# Macaca mulatta NFASC – Neurofascin

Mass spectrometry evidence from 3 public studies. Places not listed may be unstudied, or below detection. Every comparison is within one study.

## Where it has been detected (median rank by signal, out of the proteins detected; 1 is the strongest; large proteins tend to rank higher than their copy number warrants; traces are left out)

  hypothalamus [no. 220 of 6100 (1 study)]
  supramarginal gyrus [no. 250 of 6200 (1 study)]
  hippocampus [no. 260 of 5800 (1 study)]
  frontal pole [no. 280 of 6000 (1 study)]
  superior temporal gyrus [no. 300 of 6000 (1 study)]
  dorsolateral prefrontal cortex [no. 190 of 1100 (1 study)]
  primary visual cortex [no. 210 of 1200 (1 study)]
  entorhinal cortex [no. 230 of 1300 (1 study)]
  kidney [no. 1200 of 5900 (1 study)]
  pituitary gland [no. 1600 of 7200 (1 study)]
  cecum [no. 3900 of 6500 (1 study)]

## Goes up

  gestation day 110 vs day 85 [albumin-depleted amniotic fluid from pregnant rhesus macaques]: 1.6x (n=7)
  gestation day 135 vs day 85 [albumin-depleted amniotic fluid from pregnant rhesus macaques]: 3.3x (n=7)
  gestation day 135 vs day 110 [albumin-depleted amniotic fluid from pregnant rhesus macaques]: 2.1x (n=7)